UB2L3 – Ubiquitin-conjugating enzyme E2 L3, Salmo salar

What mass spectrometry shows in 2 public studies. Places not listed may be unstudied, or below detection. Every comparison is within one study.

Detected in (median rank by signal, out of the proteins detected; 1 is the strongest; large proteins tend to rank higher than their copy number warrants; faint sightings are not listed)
- pituitary gland [#590 of 9400 (1 study)]
- telencephalon [#750 of 9700 (1 study)]
- optic tectum [#770 of 9400 (1 study)]
- cerebellum [#840 of 9300 (1 study)]
- medulla oblongata [#900 of 9100 (1 study)]
- skin mucus [#420 of 860 (1 study)]